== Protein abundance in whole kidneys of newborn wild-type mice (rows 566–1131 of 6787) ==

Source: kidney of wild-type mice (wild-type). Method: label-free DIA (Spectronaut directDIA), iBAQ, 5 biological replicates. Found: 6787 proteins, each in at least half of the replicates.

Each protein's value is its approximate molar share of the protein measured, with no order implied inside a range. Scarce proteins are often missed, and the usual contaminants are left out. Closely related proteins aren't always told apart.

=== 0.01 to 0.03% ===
Alanine--tRNA ligase, cytoplasmic (Aars1)
4-aminobutyrate aminotransferase, mitochondrial (Abat)
Abhydrolase domain containing 14b (Abhd14b)
Complex I assembly factor ACAD9, mitochondrial (Acad9)
Short-chain specific acyl-CoA dehydrogenase, mitochondrial (Acads)
Short/branched chain specific acyl-CoA dehydrogenase, mitochondrial (Acadsb)
Very long-chain specific acyl-CoA dehydrogenase, mitochondrial (Acadvl)
Acetyl-CoA acetyltransferase, cytosolic (Acat2)
ATP-citrate synthase (Acly)
Low molecular weight phosphotyrosine protein phosphatase (Acp1)
Lysophosphatidic acid phosphatase type 6 (Acp6)
Actin-like protein 6A (Actl6a)
Alpha-actinin-1 (Actn1)
Actin-related protein 2 (Actr2)
N-acyl-aromatic-L-amino acid amidohydrolase (carboxylate-forming) (Acy3)
Alpha-adducin (Add1)
Gamma-adducin (Add3)
Alcohol dehydrogenase 1 (Adh1)
Acireductone dioxygenase (Adi1)
Adenosine kinase (Adk)
ADP-ribosylhydrolase ARH1 (Adprh)
Adenylosuccinate lyase (Adsl)
Activator of 90 kDa heat shock protein ATPase homolog 1 (Ahsa1)
Adenylate kinase isoenzyme 1 (Ak1)
GTP:AMP phosphotransferase AK3, mitochondrial (Ak3)
1,5-anhydro-D-fructose reductase (Akr1e2)
Aldehyde dehydrogenase family 16 member A1 (Aldh16a1)
Retinal dehydrogenase 2 (Aldh1a2)
Cytosolic 10-formyltetrahydrofolate dehydrogenase (Aldh1l1)
Aly/REF export factor 2 (Alyref2)
Annexin A1 (Anxa1)
Annexin A11 (Anxa11)
AP-2 complex subunit alpha-2 (Ap2a2)
AP-2 complex subunit beta (Ap2b1)
AP-2 complex subunit mu (Ap2m1)
DNA repair nuclease/redox regulator APEX1 (Apex1)
Adipocyte plasma membrane-associated protein (Apmap)
MICOS complex subunit Mic26 (Apoo)
Coatomer subunit delta (Arcn1)
PRA1 family protein 3 (Arl6ip5)
Actin-related protein 2/3 complex subunit 5-like protein (Arpc5l)
cAMP-regulated phosphoprotein 19 (Arpp19)
ATPase family AAA domain-containing protein 3A (Atad3a)
Copper transport protein ATOX1 (Atox1)
Sodium/potassium-transporting ATPase subunit beta-3 (Atp1b3)
Sarcoplasmic/endoplasmic reticulum calcium ATPase 2 (Atp2a2)
V-type proton ATPase subunit d 1 (Atp6v0d1)
V-type proton ATPase catalytic subunit A (Atp6v1a)
V-type proton ATPase subunit B, kidney isoform (Atp6v1b1)
V-type proton ATPase subunit B, brain isoform (Atp6v1b2)
V-type proton ATPase subunit D (Atp6v1d)
V-type proton ATPase subunit F (Atp6v1f)
Beta-2-microglobulin (B2m)
Brain acid soluble protein 1 (Basp1)
B-cell CLL/lymphoma 7 protein family member A (Bcl7a)
Bcl-2-associated transcription factor 1 (Bclaf1)
D-beta-hydroxybutyrate dehydrogenase, mitochondrial (Bdh1)
Biglycan (Bgn)
Bridging integrator 1 (Bin1)
Biliverdin reductase A (Blvra)
Flavin reductase (NADPH) (Blvrb)
BolA-like protein 1 (Bola1)
Serine hydrolase BPHL (Bphl)
3'(2'),5'-bisphosphate nucleotidase 1 (Bpnt1)
Complement component 1 Q subcomponent-binding protein, mitochondrial (C1qbp)
Complement C3 (C3)
Calcyclin-binding protein (Cacybp)
Cullin-associated NEDD8-dissociated protein 1 (Cand1)
capping protein (Actin filament), Gelsolin-like (Capg)
Calpain-2 catalytic subunit (Capn2)
F-actin-capping protein subunit alpha (Capza1)
F-actin-capping protein subunit alpha-2 (Capza2)
F-actin-capping protein subunit beta (Capzb)
Caspase-3 (Casp3)
Chromobox protein homolog 5 (Cbx5)
Coiled-coil domain-containing protein 124 (Ccdc124)
Cyclin-dependent kinase 1 (Cdk1)
Coiled-coil-helix-coiled-coil-helix domain-containing protein 7 (Chchd7)
Charged multivesicular body protein 4b (Chmp4b)
Cold-inducible RNA-binding protein (Cirbp)
Creatine kinase B-type (Ckb)
Creatine kinase M-type (Ckm)
Chloride intracellular channel protein 1 (Clic1)
Clathrin interactor 1 (Clint1)
Carboxymethylenebutenolidase homolog (Cmbl)
Calponin-1 (Cnn1)
Collagen alpha-1(XII) chain (Col12a1)
Collagen, type XIV, alpha 1 (Col14a1)
Collagen alpha-2(IV) chain (Col4a2)
Collagen alpha-2(V) chain (Col5a2)
Collagen alpha-1(VI) chain (Col6a1)
Collagen, type VI, alpha 3 (Col6a3)
Catechol O-methyltransferase (Comt)
Coatomer subunit beta (Copb1)
Coatomer subunit beta' (Copb2)
Coatomer subunit epsilon (Cope)
Coatomer subunit gamma-1 (Copg1)
COP9 signalosome complex subunit 2 (Cops2)
COP9 signalosome complex subunit 4 (Cops4)
COP9 signalosome complex subunit 5 (Cops5)
COP9 signalosome complex subunit 9 (Cops9)
Coatomer subunit zeta-1 (Copz1)
Coronin-1B (Coro1b)
Cytochrome c oxidase assembly protein COX20, mitochondrial (Cox20)
Cytochrome c oxidase subunit 6B1 (Cox6b1)
Cytochrome c oxidase subunit 6C (Cox6c)
Cytochrome c oxidase subunit 7C, mitochondrial (Cox7c)
Copine-1 (Cpne1)
Carnitine O-palmitoyltransferase 1, liver isoform (Cpt1a)
Adapter molecule crk (Crk)
Lambda-crystallin homolog (Cryl1)
Ketimine reductase mu-crystallin (Crym)
Quinone oxidoreductase (Cryz)
Casein kinase II subunit alpha (Csnk2a1)
Cysteine and glycine-rich protein 1 (Csrp1)
Cystatin-B (Cstb)
Cystatin domain containing 5 (Cstdc5)
Cleavage stimulation factor subunit 2 (Cstf2)
Cystathionine gamma-lyase (Cth)
Catenin alpha-1 (Ctnna1)
Catenin beta-1 (Ctnnb1)
Procathepsin L (Ctsl)
Cathepsin Z (Ctsz)
Cytoglobin (Cygb)
Cytochrome P450 2J5 (Cyp2j5)
Lanosterol 14-alpha demethylase (Cyp51a1)
CXXC motif containing zinc binding protein (Czib)
Death-associated protein 1 (Dap)
Dephospho-CoA kinase domain-containing protein (Dcakd)
m7GpppX diphosphatase (Dcps)
Dynactin subunit 2 (Dctn2)
Putative hydrolase DDAH2 (Ddah2)
DNA damage-binding protein 1 (Ddb1)
ATP-dependent RNA helicase DDX19A (Ddx19a)
Nucleolar RNA helicase 2 (Ddx21)
RNA helicase (Ddx23)
Probable ATP-dependent RNA helicase DDX46 (Ddx46)
Probable ATP-dependent RNA helicase DDX6 (Ddx6)
2,4-dienoyl-CoA reductase [(3E)-enoyl-CoA-producing], mitochondrial (Decr1)
Protein DEK (Dek)
Density-regulated protein (Denr)
Desmin (Des)
Dihydrofolate reductase (Dhfr)
Dehydrogenase/reductase SDR family member 4 (Dhrs4)
RNA helicase (Dhx9)
H/ACA ribonucleoprotein complex subunit DKC1 (Dkc1)
Dihydrolipoyllysine-residue acetyltransferase component of pyruvate dehydrogenase complex, mitochondrial (Dlat)
DnaJ homolog subfamily A member 2 (Dnaja2)
DnaJ homolog subfamily C member 3 (Dnajc3)
DnaJ homolog subfamily C member 9 (Dnajc9)
Dynamin-1-like protein (Dnm1l)
5-hydroxymethyl-dUMP N-hydrolase (Dnph1)
Dipeptidyl peptidase 3 (Dpp3)
Protein dpy-30 homolog (Dpy30)
Dihydropyrimidinase-like 3 (Dpysl3)
Thymidylate kinase (Dtymk)
Cytoplasmic dynein 1 light intermediate chain 1 (Dync1li1)
Dynein light chain roadblock-type 1 (Dynlrb1)
Delta(3,5)-Delta(2,4)-dienoyl-CoA isomerase, mitochondrial (Ech1)
Enoyl-CoA delta isomerase 1, mitochondrial (Eci1)
Endothelial differentiation-related factor 1 (Edf1)
Elongation factor 1-beta (Eef1b)
116 kDa U5 small nuclear ribonucleoprotein component (Eftud2)
EH domain-containing protein 1 (Ehd1)
EH domain-containing protein 3 (Ehd3)
Eukaryotic translation initiation factor 1 (Eif1)
Eukaryotic translation initiation factor 2A (Eif2a)
Eukaryotic translation initiation factor 2 subunit 2 (Eif2s2)
Eukaryotic translation initiation factor 3 subunit A (Eif3a)
Eukaryotic translation initiation factor 3 subunit C (Eif3c)
Eukaryotic translation initiation factor 3 subunit F (Eif3f)
Eukaryotic translation initiation factor 3 subunit I (Eif3i)
Eukaryotic translation initiation factor 3 subunit J-A (Eif3j1)
Eukaryotic translation initiation factor 3 subunit K (Eif3k)
Eukaryotic translation initiation factor 3 subunit L (Eif3l)
Eukaryotic translation initiation factor 4E (Eif4e)
Eukaryotic translation initiation factor 4H (Eif4h)
Eukaryotic translation initiation factor 5A-2 (Eif5a2)
ER membrane protein complex subunit 2 (Emc2)
ER membrane protein complex subunit 8 (Emc8)
EMILIN-1 (Emilin1)
ENAH actin regulator (Enah)
Band 4.1-like protein 2 (Epb41l2)
Bifunctional glutamate/proline--tRNA ligase (Eprs1)
Epidermal growth factor receptor kinase substrate 8-like protein 2 (Eps8l2)
Erlin-2 (Erlin2)
Endoplasmic reticulum resident protein 44 (Erp44)
Eukaryotic peptide chain release factor subunit 1 (Etf1)
Electron transfer flavoprotein-ubiquinone oxidoreductase, mitochondrial (Etfdh)
Fatty acid-binding protein, adipocyte (Fabp4)
FAS-associated death domain protein (Fadd)
FAS-associated factor 2 (Faf2)
Fumarylacetoacetase (Fah)
Protein FAM162A (Fam162a)
Protein FAM98B (Fam98b)
FERM, ARHGEF and pleckstrin domain-containing protein 1 (Farp1)
Phenylalanine--tRNA ligase beta subunit (Farsb)
Fatty acid synthase (Fasn)
Farnesyl pyrophosphate synthase (Fdps)
Fermitin family homolog 2 (Fermt2)
Mitochondrial fission 1 protein (Fis1)
Peptidyl-prolyl cis-trans isomerase FKBP2 (Fkbp2)
Peptidyl-prolyl cis-trans isomerase FKBP9 (Fkbp9)
Filamin-B (Flnb)
Ferritin heavy chain (Fth1)
Far upstream element (FUSE) binding protein 3 (Fubp3)
Galactose mutarotase (Galm)
Glycine--tRNA ligase (Gars1)
Growth arrest-specific protein 2 (Gas2)
Vitamin D-binding protein (Gc)
2-amino-3-ketobutyrate coenzyme A ligase, mitochondrial (Gcat)
Rab GDP dissociation inhibitor alpha (Gdi1)
Beta-galactosidase (Glb1)
Glyoxalase domain-containing protein 4 (Glod4)
Glutaminase kidney isoform, mitochondrial (Gls)
Ganglioside GM2 activator (Gm2a)
GMP reductase 1 (Gmpr)
GMP synthase [glutamine-hydrolyzing] (Gmps)
Guanine nucleotide-binding protein subunit alpha-11 (Gna11)
Guanine nucleotide-binding protein G(I)/G(S)/G(T) subunit beta-2 (Gnb2)
Glucosamine-6-phosphate deaminase 1 (Gnpda1)
N-acetylglucosamine-6-sulfatase (Gns)
Glycerol-3-phosphate dehydrogenase 1-like protein (Gpd1l)
G protein pathway suppressor 1 (Gps1)
Glutathione peroxidase 3 (Gpx3)
Gelsolin (Gsn)
Glutathione reductase, mitochondrial (Gsr)
Glutathione synthetase (Gss)
Glutathione S-transferase kappa 1 (Gstk1)
Histone H1.0 (H1-0)
Histidine--tRNA ligase, cytoplasmic (Hars1)
Hemoglobin subunit zeta (Hbz)
Haloacid dehalogenase-like hydrolase domain-containing protein 2 (Hdhd2)
Haloacid dehalogenase-like hydrolase domain-containing protein 3 (Hdhd3)
Vigilin (Hdlbp)
Adenosine 5'-monophosphoramidase HINT2 (Hint2)
Porphobilinogen deaminase (Hmbs)
High mobility group nucleosome-binding domain-containing protein 5 (Hmgn5)
Heme oxygenase 2 (Hmox2)
Heterogeneous nuclear ribonucleoprotein D-like (Hnrnpdl)
Heterogeneous nuclear ribonucleoprotein L-like (Hnrnpll)
Heterogeneous nuclear ribonucleoprotein U-like protein 2 (Hnrnpul2)
4-hydroxy-2-oxoglutarate aldolase, mitochondrial (Hoga1)
Hippocalcin-like protein 1 (Hpcal1)
Hypoxanthine-guanine phosphoribosyltransferase (Hprt1)
Estradiol 17-beta-dehydrogenase 11 (Hsd17b11)
Peroxisomal multifunctional enzyme type 2 (Hsd17b4)
Perlecan (heparan sulfate proteoglycan 2) (Hspg2)
Isoamyl acetate-hydrolyzing esterase 1 homolog (Iah1)
Immunoglobulin kappa variable 6-15 (Igkv6-15)
Interleukin enhancer-binding factor 2 (Ilf2)
Interleukin enhancer-binding factor 3 (Ilf3)
Inosine-5'-monophosphate dehydrogenase 2 (Impdh2)
Importin-5 (Ipo5)
Importin-7 (Ipo7)
Ras GTPase-activating-like protein IQGAP1 (Iqgap1)
Iron-responsive element-binding protein 2 (Ireb2)
Immunity-related GTPase family M protein 1 (Irgm1)
Ubiquitin-like protein ISG15 (Isg15)
Isochorismatase domain-containing protein 1 (Isoc1)
Isovaleryl-CoA dehydrogenase, mitochondrial (Ivd)
Lysine--tRNA ligase (Kars1)
Glycine N-acyltransferase-like protein Keg1 (Keg1)
Alpha-ketoglutarate dehydrogenase component 4 (Kgd4)
KH domain-containing, RNA-binding, signal transduction-associated protein 3 (Khdrbs3)
Kinesin-1 heavy chain (Kif5b)
Serine beta-lactamase-like protein LACTB, mitochondrial (Lactb)
Endoribonuclease LACTB2 (Lactb2)
Laminin, gamma 1 (Lamc1)
Lysosome-associated membrane glycoprotein 2 (Lamp2)
Cytosol aminopeptidase (Lap3)
LIM and SH3 domain protein 1 (Lasp1)
Delta(14)-sterol reductase LBR (Lbr)
Plastin-2 (Lcp1)
Legumain (Lgmn)
Protein ERGIC-53 (Lman1)
Lipoma-preferred partner homolog (Lpp)
Alpha-2-macroglobulin receptor-associated protein (Lrpap1)
Leucine-rich PPR motif-containing protein, mitochondrial (Lrpprc)
Leucine-rich repeat-containing protein 47 (Lrrc47)
U6 snRNA-associated Sm-like protein LSm3 (Lsm3)
Lumican (Lum)
Acyl-protein thioesterase 2 (Lypla2)
Complex III assembly factor LYRM7 (Lyrm7)
Cation-dependent mannose-6-phosphate receptor (M6pr)
Core histone macro-H2A.2 (Macroh2a2)
Dual specificity mitogen-activated protein kinase kinase 1 (Map2k1)
Mitogen-activated protein kinase kinase 2 (Map2k2)
Microtubule-associated protein 4 (Map4)
Microtubule-associated protein RP/EB family member 3 (Mapre3)
S-adenosylmethionine synthase isoform type-2 (Mat2a)
Methionine adenosyltransferase 2 subunit beta (Mat2b)
Matrin-3 (Matr3)
Methyl-CpG-binding domain protein 3 (Mbd3)
Methylcrotonoyl-CoA carboxylase subunit alpha, mitochondrial (Mccc1)
Methylcrotonoyl-CoA carboxylase beta chain, mitochondrial (Mccc2)
DNA replication licensing factor MCM2 (Mcm2)
DNA replication licensing factor MCM3 (Mcm3)
DNA replication licensing factor MCM4 (Mcm4)
DNA replication licensing factor MCM5 (Mcm5)
DNA replication licensing factor MCM6 (Mcm6)
DNA replication licensing factor MCM7 (Mcm7)
Malignant T-cell-amplified sequence 1 (Mcts1)
Homeobox protein Meis2 (Meis2)
MICOS complex subunit MIC13 (Micos13)
Migration and invasion enhancer 1 (Mien1)
Malectin (Mlec)
Neprilysin (Mme)
Mitochondrial pyruvate carrier 1 (Mpc1)
3-mercaptopyruvate sulfurtransferase (Mpst)
Large ribosomal subunit protein bL12m (Mrpl12)
Large ribosomal subunit protein mL53 (Mrpl53)
Small ribosomal subunit protein bS1m (Mrps28)
RNA-binding protein Musashi homolog 2 (Msi2)
Moesin (Msn)
Metastasis-associated protein MTA2 (Mta2)
Mitochondrial carrier homolog 2 (Mtch2)
NADH-ubiquinone oxidoreductase chain 5 (Mtnd5)
Exosome RNA helicase MTR4 (Mtrex)
Metaxin-2 (Mtx2)
Myb-binding protein 1A (Mybbp1a)
MYG1 exonuclease (Myg1)
Myosin regulatory light polypeptide 9 (Myl9)
Unconventional myosin-Ic (Myo1c)
Unconventional myosin-VI (Myo6)
Alpha-N-acetylgalactosaminidase (Naga)
Alpha-soluble NSF attachment protein (Napa)
Asparagine--tRNA ligase, cytoplasmic (Nars1)
Neutral cholesterol ester hydrolase 1 (Nceh1)
Protein NDRG2 (Ndrg2)
NADH dehydrogenase [ubiquinone] 1 alpha subcomplex subunit 3 (Ndufa3)
NADH dehydrogenase [ubiquinone] 1 alpha subcomplex subunit 6 (Ndufa6)
NADH dehydrogenase [ubiquinone] 1 beta subcomplex subunit 10 (Ndufb10)
NADH dehydrogenase [ubiquinone] 1 beta subcomplex subunit 5, mitochondrial (Ndufb5)
NADH dehydrogenase [ubiquinone] 1 beta subcomplex subunit 9 (Ndufb9)
NADH-ubiquinone oxidoreductase 75 kDa subunit, mitochondrial (Ndufs1)
NADH dehydrogenase [ubiquinone] iron-sulfur protein 3, mitochondrial (Ndufs3)
NADH dehydrogenase [ubiquinone] iron-sulfur protein 7, mitochondrial (Ndufs7)
NADH dehydrogenase [ubiquinone] flavoprotein 2, mitochondrial (Ndufv2)
E3 ubiquitin-protein ligase NEDD4 (Nedd4)
Neudesin (Nenf)
Nidogen-1 (Nid1)
Glioblastoma amplified sequence (Nipsnap2)
Omega-amidase NIT2 (Nit2)
Nucleoside diphosphate kinase B (Nme2)
NAD(P) transhydrogenase, mitochondrial (Nnt)
Nucleolar protein 58 (Nop58)
NPC intracellular cholesterol transporter 2 (Npc2)
Puromycin-sensitive aminopeptidase (Npepps)
N-acetylneuraminate lyase (Npl)
Neuroplastin (Nptn)
RNA cytosine C(5)-methyltransferase NSUN2 (Nsun2)
5'-nucleotidase domain containing 2 (Nt5dc2)
Nuclear migration protein nudC (Nudc)
Cleavage and polyadenylation specificity factor subunit 5 (Nudt21)
ADP-sugar pyrophosphatase (Nudt5)
Nuclear mitotic apparatus protein 1 (Numa1)
Nuclear pore glycoprotein p62 (Nup62)
Nuclear RNA export factor 1 (Nxf1)
OCIA domain-containing protein 1 (Ociad1)
Obg-like ATPase 1 (Ola1)
Serine/threonine-protein kinase OSR1 (Oxsr1)
Prolyl 4-hydroxylase subunit alpha-1 (P4ha1)
Protein kinase C and casein kinase substrate in neurons protein 2 (Pacsin2)
Platelet-activating factor acetylhydrolase IB subunit beta (Pafah1b1)
Platelet-activating factor acetylhydrolase IB subunit alpha1 (Pafah1b3)
Bifunctional phosphoribosylaminoimidazole carboxylase/phosphoribosylaminoimidazole succinocarboxamide synthetase (Paics)
Serine/threonine-protein kinase PAK 2 (Pak2)
Mitochondrial import inner membrane translocase subunit TIM16 (Pam16)
Bifunctional 3'-phosphoadenosine 5'-phosphosulfate synthase 1 (Papss1)
Bifunctional 3'-phosphoadenosine 5'-phosphosulfate synthase 2 (Papss2)
Partitioning defective 6 homolog beta (Pard6b)
Poly [ADP-ribose] polymerase (Parp1)
Programmed cell death protein 10 (Pdcd10)
Programmed cell death protein 5 (Pdcd5)
Pyruvate dehydrogenase E1 component subunit alpha, somatic form, mitochondrial (Pdha1)
Protein disulfide-isomerase A5 (Pdia5)
Pyridoxal kinase (Pdxk)
Peroxisomal biogenesis factor 19 (Pex19)
Prefoldin subunit 5 (Pfdn5)
ATP-dependent 6-phosphofructokinase, liver type (Pfkl)
Membrane-associated progesterone receptor component 2 (Pgrmc2)
14 kDa phosphohistidine phosphatase (Phpt1)
Phosphatidylinositol-binding clathrin assembly protein (Picalm)
Peptidyl-prolyl cis-trans isomerase NIMA-interacting 1 (Pin1)
Perilipin-3 (Plin3)
Plastin-1 (Pls1)
Mitochondrial-processing peptidase subunit alpha (Pmpca)
Mitochondrial-processing peptidase subunit beta (Pmpcb)
NADPH--cytochrome P450 reductase (Por)
Periostin (Postn)
Inorganic pyrophosphatase (Ppa1)
Peptidyl-prolyl cis-trans isomerase D (Ppid)
Peptidyl-prolyl cis-trans isomerase E (Ppie)
Serine/threonine-protein phosphatase PP1-beta catalytic subunit (Ppp1cb)
Protein phosphatase 1 regulatory subunit 7 (Ppp1r7)
Thioredoxin-dependent peroxide reductase, mitochondrial (Prdx3)
Peroxiredoxin-4 (Prdx4)
cAMP-dependent protein kinase type I-alpha regulatory subunit (Prkar1a)
Glucosidase 2 subunit beta (Prkcsh)
Pre-mRNA-processing factor 19 (Prpf19)
Pre-mRNA-processing-splicing factor 8 (Prpf8)
Phosphoserine aminotransferase (Psat1)
PC4 and SFRS1-interacting protein (Psip1)
Proteasome subunit alpha type-2 (Psma2)
Proteasome subunit alpha type-6 (Psma6)
Proteasome subunit beta type-5 (Psmb5)
Proteasome subunit beta type-6 (Psmb6)
26S proteasome regulatory subunit 4 (Psmc1)
26S proteasome regulatory subunit 7 (Psmc2)
26S proteasome regulatory subunit 6B (Psmc4)
26S proteasome regulatory subunit 8 (Psmc5)
26S proteasome regulatory subunit 10B (Psmc6)
26S proteasome non-ATPase regulatory subunit 1 (Psmd1)
26S proteasome non-ATPase regulatory subunit 11 (Psmd11)
26S proteasome non-ATPase regulatory subunit 12 (Psmd12)
26S proteasome non-ATPase regulatory subunit 13 (Psmd13)
26S proteasome non-ATPase regulatory subunit 14 (Psmd14)
26S proteasome non-ATPase regulatory subunit 2 (Psmd2)
26S proteasome non-ATPase regulatory subunit 4 (Psmd4)
26S proteasome non-ATPase regulatory subunit 7 (Psmd7)
26S proteasome non-ATPase regulatory subunit 9 (Psmd9)
Proteasome activator complex subunit 2 (Psme2)
Phosphoserine phosphatase (Psph)
N-acetyltaurine hydrolase (Pter)
Prostaglandin reductase 2 (Ptgr2)
Inactive tyrosine-protein kinase 7 (Ptk7)
Peptidyl-tRNA hydrolase 2, mitochondrial (Ptrh2)
Poly(U)-binding-splicing factor PUF60 (Puf60)
Pyrroline-5-carboxylate reductase 2 (Pycr2)
Partner of Y14 and mago (Pym1)
Glutamine--tRNA ligase (Qars1)
Dihydropteridine reductase (Qdpr)
KH domain-containing RNA-binding protein QKI (Qki)
Ras-related protein Rab-14 (Rab14)
Ras-related protein Rab-18 (Rab18)
Ras-related protein Rab-2B (Rab2b)
Rab-like protein 3 (Rabl3)
Ras-related protein Ral-A (Rala)
Ras-related protein Ral-B (Ralb)
Ran-specific GTPase-activating protein (Ranbp1)
Ran GTPase-activating protein 1 (Rangap1)
Arginine--tRNA ligase, cytoplasmic (Rars1)
Serine hydrolase RBBP9 (Rbbp9)
RNA-binding protein 39 (Rbm39)
RNA-binding motif protein, X chromosome (Rbmx)
Protein RCC2 (Rcc2)
Protein RER1 (Rer1)
Riboflavin kinase (Rfk)
mRNA cap guanine-N(7) methyltransferase (Rnmt)
RNA-binding protein with serine-rich domain 1 (Rnps1)
Large ribosomal subunit protein eL30 (Rpl30)
Large ribosomal subunit protein eL31 (Rpl31)
Large ribosomal subunit protein eL33 (Rpl35a)
Dolichyl-diphosphooligosaccharide--protein glycosyltransferase subunit 1 (Rpn1)
Ribosomal protein S6 kinase alpha-3 (Rps6ka3)
Ribonucleoside-diphosphate reductase large subunit (Rrm1)
Ribosomal L1 domain-containing protein 1 (Rsl1d1)
RuvB-like 1 (Ruvbl1)
RuvB-like 2 (Ruvbl2)
Protein S100-A11 (S100a11)
SUMO-activating enzyme subunit 1 (Sae1)
Scaffold attachment factor B2 (Safb2)
Deoxynucleoside triphosphate triphosphohydrolase SAMHD1 (Samhd1)
SAR1 gene homolog A (S. cerevisiae) (Sar1a)
SAP domain-containing ribonucleoprotein (Sarnp)
Serine--tRNA ligase, cytoplasmic (Sars1)
U4/U6.U5 tri-snRNP-associated protein 1 (Sart1)
Uteroglobin (Scgb1a1)
Sterol carrier protein 2 (Scp2)
Retinoid-inducible serine carboxypeptidase (Scpep1)
Secernin-2 (Scrn2)
Sec24 related gene family, member C (S. cerevisiae) (Sec24c)
Protein transport protein Sec61 subunit beta (Sec61b)
Selenoprotein H (Selenoh)
Septin-2 (Septin2)
Antithrombin-III (Serpinc1)
Pigment epithelium-derived factor (Serpinf1)
Splicing factor 3A subunit 3 (Sf3a3)
Splicing factor 3B subunit 3 (Sf3b3)
Small glutamine-rich tetratricopeptide repeat-containing protein alpha (Sgta)
Adapter Sh3bgrl (Sh3bgrl)
Endophilin-A2 (Sh3gl1)
Solute carrier family 22 member 2 (Slc22a2)
Mitochondrial dicarboxylate carrier (Slc25a10)
Electrogenic aspartate/glutamate antiporter SLC25A12, mitochondrial (Slc25a12)
Electrogenic aspartate/glutamate antiporter SLC25A13, mitochondrial (Slc25a13)
Mitochondrial carnitine/acylcarnitine carrier protein (Slc25a20)
Long-chain fatty acid transport protein 2 (Slc27a2)
Electrogenic sodium bicarbonate cotransporter 1 (Slc4a4)
Small acidic protein (Smap)
SWI/SNF-related matrix-associated actin-dependent regulator of chromatin subfamily A member 5 (Smarca5)
U5 small nuclear ribonucleoprotein 200 kDa helicase (Snrnp200)
U5 small nuclear ribonucleoprotein 40 kDa protein (Snrnp40)
U1 small nuclear ribonucleoprotein A (Snrpa)
Small nuclear ribonucleoprotein Sm D2 (Snrpd2)
Small nuclear ribonucleoprotein F (Snrpf)
NHP2-like protein 1 (Snu13)
Sorting nexin-1 (Snx1)
Sorting nexin (Snx18)
Sorting nexin-2 (Snx2)
Sorbitol dehydrogenase (Sord)
Signal peptidase complex subunit 1 (Spcs1)
Serine protease inhibitor Kazal-type 1 (Spink1)
Osteopontin (Spp1)
Spermidine synthase (Srm)
Translocon-associated protein subunit alpha (Ssr1)
START domain-containing protein 10 (Stard10)
Stefin-1 (Stfa1)
Serine-threonine kinase receptor-associated protein (Strap)
Succinate--CoA ligase [ADP-forming] subunit beta, mitochondrial (Sucla2)
Succinate--CoA ligase [ADP/GDP-forming] subunit alpha, mitochondrial (Suclg1)
Succinate--CoA ligase [GDP-forming] subunit beta, mitochondrial (Suclg2)
Small ubiquitin-related modifier 1 (Sumo1)
TAR DNA-binding protein 43 (Tardbp)
G/T mismatch-specific thymine DNA glycosylase (Tdg)
TFG protein (Tfg)
Transforming growth factor-beta-induced protein ig-h3 (Tgfbi)
Threonine synthase-like 2 (Thnsl2)
Thyroid hormone receptor-associated protein 3 (Thrap3)
Mitochondrial import inner membrane translocase subunit Tim13 (Timm13)
Mitochondrial import inner membrane translocase subunit TIM50 (Timm50)
Mitochondrial import inner membrane translocase subunit Tim9 (Timm9)
TIP41-like protein (Tiprl)
Tight junction protein 1 (Tjp1)
Transmembrane emp24 domain-containing protein 10 (Tmed10)
Transmembrane emp24 domain-containing protein 4 (Tmed4)
Transmembrane emp24 domain-containing protein 9 (Tmed9)
Thioredoxin-related transmembrane protein 1 (Tmx1)
Tumor protein D54 (Tpd52l2)
Tropomyosin 2, beta (Tpm2)
Transformer-2 protein homolog beta (Tra2b)
Heat shock protein 75 kDa, mitochondrial (Trap1)
Trafficking protein particle complex subunit 3 (Trappc3)
Translin (Tsn)
Twinfilin-1 (Twf1)
Thioredoxin domain-containing protein 12 (Txndc12)
UDP-N-acetylhexosamine pyrophosphorylase-like protein 1 (Uap1l1)
Ubiquitin-associated protein 2-like (Ubap2l)
Ubiquitin-conjugating enzyme E2 H (Ube2h)
Ubiquitin-conjugating enzyme E2 Z (Ube2z)
Ubiquitin domain-containing protein UBFD1 (Ubfd1)
UBX domain-containing protein 1 (Ubxn1)
Ubiquitin carboxyl-terminal hydrolase isozyme L1 (Uchl1)
UDP-glucose:glycoprotein glucosyltransferase 1 (Uggt1)
Uroporphyrinogen decarboxylase (Urod)
Utrophin (Utrn)
Vesicle-associated membrane protein-associated protein A (Vapa)
Valine--tRNA ligase (Vars1)
Vasodilator-stimulated phosphoprotein (Vasp)
Villin-1 (Vil1)
Vacuolar protein sorting-associated protein 35 (Vps35)
Vacuolar protein sorting-associated protein VTA1 homolog (Vta1)
WD repeat-containing protein 1 (Wdr1)
WD repeat-containing protein 5 (Wdr5)
Exportin-1 (Xpo1)
Xylulose kinase (Xylb)
Transcriptional coactivator YAP1 (Yap1)
Tyrosine--tRNA ligase (Yars)
Y-box-binding protein 3 (Ybx3)
Tyrosine-protein kinase Yes (Yes1)
14-3-3 protein beta/alpha (Ywhab)
14-3-3 protein eta (Ywhah)
Transcriptional repressor protein YY1 (Yy1)
BUB3-interacting and GLEBS motif-containing protein ZNF207 (Znf207)
Zinc finger Ran-binding domain-containing protein 2 (Zranb2)